## RBCS (Ribulose bisphosphate carboxylase small subunit, chloroplastic), Oryza sativa

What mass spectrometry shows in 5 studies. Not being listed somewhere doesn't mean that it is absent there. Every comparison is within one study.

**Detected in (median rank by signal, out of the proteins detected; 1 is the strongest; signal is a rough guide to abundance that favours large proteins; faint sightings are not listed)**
  leaf — #5 of 6800 (4 studies, 3 to 590)
  leaf (Oryza sativa with Schizotetranychus oryzae) — #2 of 510 (1 study)
  seed — #930 of 6000 (1 study)

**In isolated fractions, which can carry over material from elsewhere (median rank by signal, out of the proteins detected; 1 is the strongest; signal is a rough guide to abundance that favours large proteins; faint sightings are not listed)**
  chloroplasts, membranes — #68 of 440 (1 study)

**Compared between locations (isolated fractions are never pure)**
  Oryza sativa | seed vs leaf | 33× lower (n=3)